Caenorhabditis elegans clec-65, C-type LECtin

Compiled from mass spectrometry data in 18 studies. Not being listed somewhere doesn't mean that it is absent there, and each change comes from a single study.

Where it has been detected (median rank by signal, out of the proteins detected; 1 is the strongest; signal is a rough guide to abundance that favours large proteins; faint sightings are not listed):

whole body  rank 1100 of 5100 (5 studies, 820 to 3500)
larva  rank 980 of 3300 (1 study)
intestine  rank 900 of 2100 (1 study)
adult worm  rank 1300 of 2100 (1 study)
whole animal  rank 1900 of 4300 (3 studies, 710 to 3700)
whole organism  rank 1800 of 3700 (4 studies, 450 to 3000)
young adult  rank 2200 of 5200 (2 studies, 2000 to 2300)

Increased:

adult day 10 vs adult day 1 [single whole adult Caenorhabditis elegans worms]: 3.2-fold (n=10)
adult day 5 vs adult day 1 [single whole adult Caenorhabditis elegans worms]: 2.6-fold (n=11)
day 5 vs day 1 of adulthood, wild type [whole adult C. elegans worms]: 4.4-fold (n=4)
daf-2(e1370) vs wild type, both at day 15 of adulthood [whole adult C. elegans worms]: 1.9-fold (n=4)
tif-1A RNAi vs control RNAi at adult day 12 [whole adult Caenorhabditis elegans worms fed E. coli HT115]: 2.3-fold (n=5)
Pseudomonas aeruginosa PA14 infection vs E. coli OP50 in wild-type worms [whole adult Caenorhabditis elegans wild-type N2 worms]: quantified only in N2 PA14 (n=5)
Pseudomonas aeruginosa PA14 infection vs E. coli OP50 in npr-8 mutant worms [whole adult Caenorhabditis elegans npr-8 mutant worms]: quantified only in npr-8 PA14 (n=5)
vhl-1(ok161) mutant vs wild type [young adult Caenorhabditis elegans worms]: 4.4-fold (n=3)

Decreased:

ncl-1 RNAi vs control RNAi at adult day 2 [whole adult Caenorhabditis elegans worms fed E. coli HT115]: 2.1-fold (n=5)
adult day 12 vs adult day 2, both control RNAi [whole adult Caenorhabditis elegans worms fed E. coli HT115]: 4.1-fold (n=5)

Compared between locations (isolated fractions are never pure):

gonad vs intestine [Caenorhabditis elegans]: 43-fold lower (n=3)